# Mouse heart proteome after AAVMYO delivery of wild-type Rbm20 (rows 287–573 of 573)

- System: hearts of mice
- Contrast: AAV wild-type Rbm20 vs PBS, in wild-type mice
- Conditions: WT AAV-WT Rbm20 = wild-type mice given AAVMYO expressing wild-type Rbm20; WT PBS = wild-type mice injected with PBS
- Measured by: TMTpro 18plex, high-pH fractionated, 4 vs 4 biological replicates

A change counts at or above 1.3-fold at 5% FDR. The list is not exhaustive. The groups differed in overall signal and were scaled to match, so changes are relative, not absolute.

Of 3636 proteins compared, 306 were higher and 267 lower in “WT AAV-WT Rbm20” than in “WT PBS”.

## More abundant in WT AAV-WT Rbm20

| Gene | Protein name | Fold | q |
| --- | --- | --- | --- |
| Pon2 | Serum paraoxonase/arylesterase 2 | 1.6× | 0.01 |
| Col18a1 | Collagen alpha-1(XVIII) chain | 1.5× | 0.03 |
| E0CYV9 | Uncharacterized protein C4orf54 homolog | 1.5× | 0.01 |
| Rbm20 | RNA-binding protein 20 | 1.5× | 0.007 |
| Anxa3 | Annexin A3 | 1.5× | 0.03 |
| Des | Desmin | 1.5× | 0.02 |
| Npc2 | NPC intracellular cholesterol transporter 2 | 1.5× | 0.02 |
| Lrp1 | Prolow-density lipoprotein receptor-related protein 1 | 1.5× | 0.02 |
| Ephx1 | Epoxide hydrolase 1 | 1.5× | 0.007 |
| Ankrd1 | Ankyrin repeat domain-containing protein 1 | 1.5× | 0.007 |
| Cygb | Cytoglobin | 1.5× | 0.02 |
| Maged2 | MAGE family member D2 | 1.5× | 0.05 |
| Comt | Catechol O-methyltransferase | 1.5× | 0.007 |
| Actn1 | Alpha-actinin-1 | 1.5× | 0.02 |
| Tnni1 | Troponin I, slow skeletal muscle | 1.5× | 0.04 |
| Myh10 | Myosin-10 | 1.5× | 0.02 |
| Synpo2l | Synaptopodin 2-like protein | 1.5× | 0.02 |
| Txlna | Alpha-taxilin | 1.5× | 0.02 |
| Tmod2 | Tropomodulin-2 | 1.5× | 0.04 |
| Col6a1 | Collagen alpha-1(VI) chain | 1.5× | 0.005 |
| Nenf | Neudesin | 1.5× | 0.01 |
| Sdf2 | Stromal cell-derived factor 2 | 1.5× | 0.02 |
| Dcn | Decorin | 1.5× | 0.03 |
| Hspb3 | Heat shock protein beta-3 | 1.5× | 0.04 |
| Dnajb4 | DnaJ homolog subfamily B member 4 | 1.5× | 0.01 |
| Dpt | Dermatopontin | 1.5× | 0.007 |
| Stbd1 | Starch-binding domain-containing protein 1 | 1.5× | 0.02 |
| Pdia3 | Protein disulfide-isomerase A3 | 1.5× | 0.02 |
| Nucb1 | Nucleobindin-1 | 1.5× | 0.01 |
| Prpsap1 | Phosphoribosyl pyrophosphate synthase-associated protein 1 | 1.5× | 0.01 |
| Tmed3 | Transmembrane emp24 domain-containing protein 3 | 1.5× | 0.02 |
| Plod1 | Procollagen-lysine,2-oxoglutarate 5-dioxygenase 1 | 1.5× | 0.03 |
| Col6a3 | Collagen, type VI, alpha 3 | 1.5× | 0.005 |
| Lrrfip1 | Leucine-rich repeat flightless-interacting protein 1 | 1.5× | 0.03 |
| Hdgfl3 | Hepatoma-derived growth factor-related protein 3 | 1.5× | 0.02 |
| Tubb5 | Tubulin beta-5 chain | 1.5× | 0.02 |
| Lrrc59 | Leucine-rich repeat-containing protein 59 | 1.5× | 0.02 |
| Atox1 | Copper transport protein ATOX1 | 1.5× | 0.02 |
| Abi3bp | ABI family member 3-binding protein | 1.5× | 0.04 |
| Col15a1 | Collagen alpha-1(XV) chain | 1.5× | 0.007 |
| Tubb6 | Tubulin beta-6 chain | 1.5× | 0.02 |
| Gns | N-acetylglucosamine-6-sulfatase | 1.5× | 0.02 |
| Anxa5 | Annexin A5 | 1.5× | 0.02 |
| Dnajb1 | DnaJ homolog subfamily B member 1 | 1.5× | 0.04 |
| Golim4 | Golgi integral membrane protein 4 | 1.5× | 0.03 |
| Plod3 | Multifunctional procollagen lysine hydroxylase and glycosyltransferase LH3 | 1.5× | 0.02 |
| Selenof | Selenoprotein F | 1.4× | 0.02 |
| Slc39a7 | Zinc transporter SLC39A7 | 1.4× | 0.01 |
| Rplp1 | Large ribosomal subunit protein P1 | 1.4× | 0.03 |
| Ctsa | Lysosomal protective protein | 1.4× | 0.03 |
| Ddah2 | Putative hydrolase DDAH2 | 1.4× | 0.04 |
| Slc3a2 | Amino acid transporter heavy chain SLC3A2 | 1.4× | 0.02 |
| Sorbs3 | Vinexin | 1.4× | 0.02 |
| Tmem43 | Transmembrane protein 43 | 1.4× | 0.01 |
| Dpysl2 | Dihydropyrimidinase-related protein 2 | 1.4× | 0.05 |
| Lcp1 | Plastin-2 | 1.4× | 0.02 |
| Bag2 | BAG family molecular chaperone regulator 2 | 1.4× | 0.01 |
| Erp29 | Endoplasmic reticulum resident protein 29 | 1.4× | 0.02 |
| Lrpap1 | Alpha-2-macroglobulin receptor-associated protein | 1.4× | 0.02 |
| Tbl2 | Transducin beta-like protein 2 | 1.4× | 0.02 |
| Cbx3 | Chromobox protein homolog 3 | 1.4× | 0.01 |
| Pdia4 | Protein disulfide-isomerase A4 | 1.4× | 0.02 |
| Fkbp9 | Peptidyl-prolyl cis-trans isomerase FKBP9 | 1.4× | 0.03 |
| Ckb | Creatine kinase B-type | 1.4× | 0.04 |
| Rcn2 | Reticulocalbin-2 | 1.4× | 0.05 |
| Dnajc10 | DnaJ homolog subfamily C member 10 | 1.4× | 0.02 |
| Serpinh1 | Serpin H1 | 1.4× | 0.02 |
| Bpnt2 | Golgi-resident adenosine 3',5'-bisphosphate 3'-phosphatase | 1.4× | 0.02 |
| Ctps1 | CTP synthase 1 | 1.4× | 0.01 |
| Tax1bp3 | Tax1-binding protein 3 | 1.4× | 0.01 |
| Itgb5 | Integrin beta-5 | 1.4× | 0.01 |
| Ybx3 | Y-box-binding protein 3 | 1.4× | 0.02 |
| Vtn | Vitronectin | 1.4× | 0.04 |
| Itgav | Integrin alpha-V | 1.4× | 0.03 |
| Serpinb6b | NK13 | 1.4× | 0.02 |
| Dab2 | Disabled homolog 2 | 1.4× | 0.01 |
| Rtcb | RNA-splicing ligase RtcB homolog | 1.4× | 0.01 |
| Mical1 | [F-actin]-monooxygenase MICAL1 | 1.4× | 0.02 |
| Hip1 | Huntingtin-interacting protein 1 | 1.4× | 0.01 |
| Cat | Catalase | 1.4× | 0.01 |
| Trmu | Mitochondrial tRNA-specific 2-thiouridylase 1 | 1.4× | 0.01 |
| Cd34 | Hematopoietic progenitor cell antigen CD34 | 1.4× | 0.02 |
| Fbn1 | Fibrillin-1 | 1.4× | 0.007 |
| Rps2 | Small ribosomal subunit protein uS5 | 1.4× | 0.01 |
| Mlf2 | Myeloid leukemia factor 2 | 1.4× | 0.009 |
| Abat | 4-aminobutyrate aminotransferase, mitochondrial | 1.4× | 0.04 |
| Casp8ap2 | CASP8-associated protein 2 | 1.4× | 0.01 |
| Cspg4 | Chondroitin sulfate proteoglycan 4 | 1.4× | 0.007 |
| Dnajc3 | DnaJ homolog subfamily C member 3 | 1.4× | 0.01 |
| Nme1 | Nucleoside diphosphate kinase A | 1.4× | 0.03 |
| Snx18 | Sorting nexin-18 | 1.4× | 0.03 |
| Serpinb6 | Serpin B6 | 1.4× | 0.02 |
| Sparc | SPARC | 1.4× | 0.03 |
| Vat1 | Synaptic vesicle membrane protein VAT-1 homolog | 1.4× | 0.02 |
| Col6a2 | Collagen alpha-2(VI) chain | 1.4× | 0.007 |
| Pa2g4 | Proliferation-associated protein 2G4 | 1.4× | 0.01 |
| Arhgap1 | Rho GTPase-activating protein 1 | 1.4× | 0.03 |
| Marcks | Myristoylated alanine-rich C-kinase substrate | 1.4× | 0.03 |
| F13a1 | Coagulation factor XIII A chain | 1.4× | 0.03 |
| Naga | Alpha-N-acetylgalactosaminidase | 1.4× | 0.02 |
| Sfrp1 | Secreted frizzled-related protein 1 | 1.4× | 0.02 |
| Eif1a | Eukaryotic translation initiation factor 1A | 1.4× | 0.03 |
| Ssb | Lupus La protein homolog | 1.4× | 0.01 |
| Ergic1 | Endoplasmic reticulum-Golgi intermediate compartment protein 1 | 1.4× | 0.02 |
| Bub3 | Mitotic checkpoint protein BUB3 | 1.4× | 0.04 |
| Sec62 | Translocation protein SEC62 | 1.4× | 0.02 |
| Hdac1 | Histone deacetylase 1 | 1.4× | 0.04 |
| Srsf5 | Serine/arginine-rich splicing factor 5 | 1.4× | 0.02 |
| Tubb3 | Tubulin beta-3 chain | 1.4× | 0.007 |
| Clta | Clathrin light chain A | 1.4× | 0.02 |
| Hnrnpab | Heterogeneous nuclear ribonucleoprotein A/B | 1.4× | 0.03 |
| Sfxn3 | Sideroflexin-3 | 1.4× | 0.05 |
| Ctsd | Cathepsin D | 1.4× | 0.007 |
| Ptgfrn | Prostaglandin F2 receptor negative regulator | 1.4× | 0.02 |
| Acsl5 | Long-chain-fatty-acid--CoA ligase 5 | 1.4× | 0.04 |
| Ncl | Nucleolin | 1.4× | 0.02 |
| Obsl1 | Obscurin-like protein 1 | 1.4× | 0.02 |
| Gpx7 | Glutathione peroxidase 7 | 1.4× | 0.03 |
| Fmo2 | Dimethylaniline monooxygenase [N-oxide-forming] 2 | 1.4× | 0.03 |
| Prrc1 | Protein PRRC1 | 1.4× | 0.02 |
| Ppib | Peptidyl-prolyl cis-trans isomerase B | 1.4× | 0.02 |
| Comtd1 | Catechol O-methyltransferase domain-containing protein 1 | 1.4× | 0.03 |
| Mrc1 | Macrophage mannose receptor 1 | 1.4× | 0.03 |
| Rhog | Rho-related GTP-binding protein RhoG | 1.4× | 0.02 |
| Niban1 | Protein Niban 1 | 1.4× | 0.03 |
| Pofut2 | GDP-fucose protein O-fucosyltransferase 2 | 1.3× | 0.04 |
| Hspb2 | Heat shock protein beta-2 | 1.3× | 0.02 |
| Cttn | Src substrate cortactin | 1.3× | 0.03 |
| Ufsp2 | Ufm1-specific protease 2 | 1.3× | 0.02 |
| Psmb3 | Proteasome subunit beta type-3 | 1.3× | 0.03 |
| Nes | Nestin | 1.3× | 0.01 |
| Eef1b | Elongation factor 1-beta | 1.3× | 0.04 |
| Cars1 | Cysteine--tRNA ligase, cytoplasmic | 1.3× | 0.03 |
| Rplp2 | Large ribosomal subunit protein P2 | 1.3× | 0.02 |
| Arf4 | ADP-ribosylation factor 4 | 1.3× | 0.03 |
| Rps24 | Small ribosomal subunit protein eS24 | 1.3× | 0.01 |
| Oat | Ornithine aminotransferase, mitochondrial | 1.3× | 0.05 |
| Rps4x | Small ribosomal subunit protein eS4 | 1.3× | 0.02 |
| Gorasp2 | Golgi reassembly-stacking protein 2 | 1.3× | 0.04 |
| Sel1l | Protein sel-1 homolog 1 | 1.3× | 0.03 |
| Pgrmc1 | Membrane-associated progesterone receptor component 1 | 1.3× | 0.03 |
| FAM120A | Constitutive coactivator of PPAR-gamma-like protein 1 | 1.3× | 0.02 |
| Snd1 | Staphylococcal nuclease domain-containing protein 1 | 1.3× | 0.02 |
| S100a1 | Protein S100-A1 | 1.3× | 0.02 |
| Lima1 | LIM domain and actin-binding protein 1 | 1.3× | 0.02 |
| Hsd17b12 | Very-long-chain 3-oxoacyl-CoA reductase | 1.3× | 0.03 |
| Snx4 | Sorting nexin-4 | 1.3× | 0.02 |
| Lamb2 | Laminin subunit beta-2 | 1.3× | 0.01 |
| Cfl1 | Cofilin-1 | 1.3× | 0.05 |
| Acbd3 | Golgi resident protein GCP60 | 1.3× | 0.02 |
| Lmna | Prelamin-A/C | 1.3× | 0.02 |
| Rps8 | Small ribosomal subunit protein eS8 | 1.3× | 0.01 |
| Cfl2 | Cofilin-2 | 1.3× | 0.01 |
| Rab4b | Ras-related protein Rab-4B | 1.3× | 0.02 |
| Asah1 | Acid ceramidase | 1.3× | 0.01 |
| Igkc | Immunoglobulin kappa constant | 1.3× | 0.04 |
| Rps28 | Small ribosomal subunit protein eS28 | 1.3× | 0.01 |
| Hnrnph2 | Heterogeneous nuclear ribonucleoprotein H2 | 1.3× | 0.05 |
| Pea15 | Astrocytic phosphoprotein PEA-15 | 1.3× | 0.03 |
| Spcs3 | Signal peptidase complex subunit 3 | 1.3× | 0.03 |
| Rps23 | Small ribosomal subunit protein uS12 | 1.3× | 0.02 |
| Vps37c | Vacuolar protein sorting-associated protein 37C | 1.3× | 0.02 |
| Bicd2 | Protein bicaudal D homolog 2 | 1.3× | 0.01 |

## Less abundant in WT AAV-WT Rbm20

| Symbol | Protein | Fold | q |
| --- | --- | --- | --- |
| Myadm | Myeloid-associated differentiation marker | 1.4× | 0.007 |
| Got1 | Aspartate aminotransferase, cytoplasmic | 1.4× | 0.02 |
| Oxsr1 | Serine/threonine-protein kinase OSR1 | 1.4× | 0.01 |
| Ablim3 | Actin-binding LIM protein 3 | 1.4× | 0.02 |
| Ttc19 | Tetratricopeptide repeat protein 19, mitochondrial | 1.4× | 0.02 |
| Nmnat3 | Nicotinamide/nicotinic acid mononucleotide adenylyltransferase 3 | 1.4× | 0.02 |
| Acadvl | Very long-chain specific acyl-CoA dehydrogenase, mitochondrial | 1.4× | 0.02 |
| Lrpprc | Leucine-rich PPR motif-containing protein, mitochondrial | 1.4× | 0.01 |
| Acsl1 | Long-chain-fatty-acid--CoA ligase 1 | 1.4× | 0.02 |
| Smtn | Smoothelin | 1.4× | 0.02 |
| Apoa1 | Apolipoprotein A-I | 1.4× | 0.01 |
| Stom | Stomatin | 1.4× | 0.03 |
| Adck1 | AarF domain-containing protein kinase 1 | 1.4× | 0.03 |
| Eif4a2 | Eukaryotic initiation factor 4A-II | 1.4× | 0.03 |
| Rmnd1 | Required for meiotic nuclear division protein 1 homolog | 1.4× | 0.04 |
| Eif2b1 | Translation initiation factor eIF2B subunit alpha | 1.4× | 0.03 |
| Pltp | Phospholipid transfer protein | 1.4× | 0.02 |
| TCAIM | T-cell activation inhibitor, mitochondrial | 1.4× | 0.05 |
| Mrps9 | Small ribosomal subunit protein uS9m | 1.4× | 0.01 |
| Perm1 | PGC-1 and ERR-induced regulator in muscle protein 1 | 1.4× | 0.02 |
| Rtn4ip1 | NAD(P)H oxidoreductase RTN4IP1, mitochondrial | 1.4× | 0.03 |
| Usp14 | Ubiquitin carboxyl-terminal hydrolase 14 | 1.4× | 0.02 |
| Hsd17b10 | 3-hydroxyacyl-CoA dehydrogenase type-2 | 1.4× | 0.03 |
| Ephx2 | Bifunctional epoxide hydrolase 2 | 1.4× | 0.01 |
| Tufm | Elongation factor Tu, mitochondrial | 1.4× | 0.02 |
| Gfm2 | Ribosome-releasing factor 2, mitochondrial | 1.4× | 0.02 |
| Pfkfb2 | 6-phosphofructo-2-kinase/fructose-2,6-bisphosphatase 2 | 1.4× | 0.03 |
| Dnaja3 | DnaJ homolog subfamily A member 3, mitochondrial | 1.4× | 0.01 |
| Pdk2 | [Pyruvate dehydrogenase (acetyl-transferring)] kinase isozyme 2, mitochondrial | 1.4× | 0.03 |
| Ndufaf4 | NADH dehydrogenase [ubiquinone] 1 alpha subcomplex assembly factor 4 | 1.4× | 0.02 |
| Higd1a | HIG1 domain family member 1A, mitochondrial | 1.4× | 0.02 |
| Tars3 | Threonine--tRNA ligase 2, cytoplasmic | 1.4× | 0.01 |
| Cox6c | Cytochrome c oxidase subunit 6C | 1.4× | 0.01 |
| Flad1 | FAD synthase | 1.4× | 0.01 |
| Echs1 | Enoyl-CoA hydratase, mitochondrial | 1.4× | 0.03 |
| Dnajc28 | DnaJ homolog subfamily C member 28 | 1.4× | 0.02 |
| Pitpnc1 | Cytoplasmic phosphatidylinositol transfer protein 1 | 1.4× | 0.03 |
| Cav1 | Caveolin-1 | 1.4× | 0.02 |
| Mrps11 | Small ribosomal subunit protein uS11m | 1.4× | 0.02 |
| Nudt7 | Peroxisomal coenzyme A diphosphatase NUDT7 | 1.4× | 0.03 |
| Auh | Methylglutaconyl-CoA hydratase, mitochondrial | 1.4× | 0.02 |
| Adhfe1 | Hydroxyacid-oxoacid transhydrogenase, mitochondrial | 1.4× | 0.01 |
| Mcur1 | Mitochondrial calcium uniporter regulator 1 | 1.4× | 0.02 |
| Atp5f1e | ATP synthase F(1) complex subunit epsilon, mitochondrial | 1.4× | 0.01 |
| Tmem65 | Transmembrane protein 65 | 1.4× | 0.02 |
| Rab28 | Ras-related protein Rab-28 | 1.3× | 0.03 |
| Coq4 | Ubiquinone biosynthesis protein COQ4 homolog, mitochondrial | 1.3× | 0.02 |
| Lmod3 | Leiomodin-3 | 1.3× | 0.02 |
| Mri1 | Methylthioribose-1-phosphate isomerase | 1.3× | 0.01 |
| Alox5 | Polyunsaturated fatty acid 5-lipoxygenase | 1.3× | 0.01 |
| Pals2 | Protein PALS2 | 1.3× | 0.009 |
| Dhdh | Trans-1,2-dihydrobenzene-1,2-diol dehydrogenase | 1.3× | 0.04 |
| Uqcrc2 | Cytochrome b-c1 complex subunit 2, mitochondrial | 1.3× | 0.01 |
| Atp5mj | ATP synthase F(0) complex subunit j, mitochondrial | 1.3× | 0.01 |
| Guf1 | Translation factor Guf1, mitochondrial | 1.3× | 0.02 |
| Ndrg2 | Protein NDRG2 | 1.3× | 0.02 |
| Mrps10 | Small ribosomal subunit protein uS10m | 1.3× | 0.03 |
| Eif2b3 | Eukaryotic translation initiation factor 2B, subunit 3 | 1.3× | 0.02 |
| Atp5pb | ATP synthase peripheral stalk subunit b, mitochondrial | 1.3× | 0.02 |
| Stat5b | Signal transducer and activator of transcription 5B | 1.3× | 0.03 |
| Acss1 | Acetyl-coenzyme A synthetase 2-like, mitochondrial | 1.3× | 0.03 |
| Cox7b | Cytochrome c oxidase subunit 7B, mitochondrial | 1.3× | 0.01 |
| Lrrc1 | Leucine-rich repeat-containing protein 1 | 1.3× | 0.04 |
| Ndufb11 | NADH dehydrogenase [ubiquinone] 1 beta subcomplex subunit 11, mitochondrial | 1.3× | 0.02 |
| Cluh | Clustered mitochondria protein homolog | 1.3× | 0.02 |
| Pfkm | ATP-dependent 6-phosphofructokinase, muscle type | 1.3× | 0.04 |
| Mrps22 | Small ribosomal subunit protein mS22 | 1.3× | 0.02 |
| Ak3 | GTP:AMP phosphotransferase AK3, mitochondrial | 1.3× | 0.03 |
| Ndufaf7 | Protein arginine methyltransferase NDUFAF7, mitochondrial | 1.3× | 0.03 |
| Mtatp8 | ATP synthase F(0) complex subunit 8 | 1.3× | 0.03 |
| Ndufaf3 | NADH dehydrogenase [ubiquinone] 1 alpha subcomplex assembly factor 3 | 1.3× | 0.01 |
| Ppig | Peptidyl-prolyl cis-trans isomerase G | 1.3× | 0.04 |
| Gstm7 | Glutathione S-transferase Mu 7 | 1.3× | 0.05 |
| Ndufa6 | NADH dehydrogenase [ubiquinone] 1 alpha subcomplex subunit 6 | 1.3× | 0.009 |
| Tnni3k | Serine/threonine-protein kinase TNNI3K | 1.3× | 0.02 |
| Dnajc19 | Mitochondrial import inner membrane translocase subunit TIM14 | 1.3× | 0.01 |
| Mrps5 | Small ribosomal subunit protein uS5m | 1.3× | 0.02 |
| Clpx | ATP-dependent clpX-like chaperone, mitochondrial | 1.3× | 0.02 |
| Ech1 | Delta(3,5)-Delta(2,4)-dienoyl-CoA isomerase, mitochondrial | 1.3× | 0.03 |
| Ptcd3 | Small ribosomal subunit protein mS39 | 1.3× | 0.03 |
| Uqcrfs1 | Cytochrome b-c1 complex subunit Rieske, mitochondrial | 1.3× | 0.02 |
| Mlycd | Malonyl-CoA decarboxylase, mitochondrial | 1.3× | 0.03 |
| Tbrg4 | FAST kinase domain-containing protein 4 | 1.3× | 0.02 |
| Kyat3 | Kynurenine--oxoglutarate transaminase 3 | 1.3× | 0.04 |
| Mapkapk2 | MAP kinase-activated protein kinase 2 | 1.3× | 0.01 |
| Coq6 | Ubiquinone biosynthesis monooxygenase COQ6, mitochondrial | 1.3× | 0.02 |
| Prodh | Proline dehydrogenase 1, mitochondrial | 1.3× | 0.01 |
| Atp5mf | ATP synthase F(0) complex subunit f, mitochondrial | 1.3× | 0.03 |
| Suclg1 | Succinate--CoA ligase [ADP/GDP-forming] subunit alpha, mitochondrial | 1.3× | 0.02 |
| Bzw2 | eIF5-mimic protein 1 | 1.3× | 0.01 |
| Mrps26 | Small ribosomal subunit protein mS26 | 1.3× | 0.02 |
| Myl3 | Myosin light chain 3 | 1.3× | 0.03 |
| Gnb3 | Guanine nucleotide-binding protein G(I)/G(S)/G(T) subunit beta-3 | 1.3× | 0.03 |
| Smim20 | Small integral membrane protein 20 | 1.3× | 0.01 |
| Ptpn11 | Tyrosine-protein phosphatase non-receptor type 11 | 1.3× | 0.02 |
| Alkbh7 | Alpha-ketoglutarate-dependent dioxygenase alkB homolog 7, mitochondrial | 1.3× | 0.03 |
| Foxred1 | FAD-dependent oxidoreductase domain-containing protein 1 | 1.3× | 0.02 |
| Rnf123 | E3 ubiquitin-protein ligase RNF123 | 1.3× | 0.03 |
| Apoc1 | Apolipoprotein C-I | 1.3× | 0.01 |
| Trap1 | Heat shock protein 75 kDa, mitochondrial | 1.3× | 0.03 |
| Ndufaf6 | NADH dehydrogenase (ubiquinone) complex I, assembly factor 6 | 1.3× | 0.04 |
| Abcb10 | ATP-binding cassette sub-family B member 10, mitochondrial | 1.3× | 0.05 |
| Pgls | 6-phosphogluconolactonase | 1.3× | 0.03 |
| Apom | Apolipoprotein M | 1.3× | 0.01 |
| Usp4 | Ubiquitin carboxyl-terminal hydrolase 4 | 1.3× | 0.04 |
| Nqo2 | Ribosyldihydronicotinamide dehydrogenase [quinone] | 1.3× | 0.02 |
| Nipsnap2 | Protein NipSnap homolog 2 | 1.3× | 0.02 |
| Fech | Ferrochelatase, mitochondrial | 1.3× | 0.02 |
| Thtpa | Thiamine-triphosphatase | 1.3× | 0.04 |
| Fhl2 | Four and a half LIM domains protein 2 | 1.3× | 0.02 |
| Eif2b4 | Translation initiation factor eIF2B subunit delta | 1.3× | 0.01 |
| Homer3 | Homer protein homolog 3 | 1.3× | 0.03 |
| Fhod3 | FH1/FH2 domain-containing protein 3 | 1.3× | 0.02 |
| Phb1 | Prohibitin 1 | 1.3× | 0.01 |
| Mrps33 | Small ribosomal subunit protein mS33 | 1.3× | 0.02 |
| Mrps15 | Small ribosomal subunit protein uS15m | 1.3× | 0.02 |
| Slc25a22 | Mitochondrial glutamate carrier 1 | 1.3× | 0.02 |
| Ddt | D-dopachrome decarboxylase | 1.3× | 0.02 |
| Cox4i1 | Cytochrome c oxidase subunit 4 isoform 1, mitochondrial | 1.3× | 0.02 |
| Sdhd | Succinate dehydrogenase [ubiquinone] cytochrome b small subunit, mitochondrial | 1.3× | 0.03 |
| Ube2k | Ubiquitin-conjugating enzyme E2 K | 1.3× | 0.01 |
| Myom2 | Myomesin 2 | 1.3× | 0.04 |
| Ctnna3 | Catenin alpha-3 | 1.3× | 0.03 |
| Gpihbp1 | Glycosylphosphatidylinositol-anchored high density lipoprotein-binding protein 1 | 1.3× | 0.05 |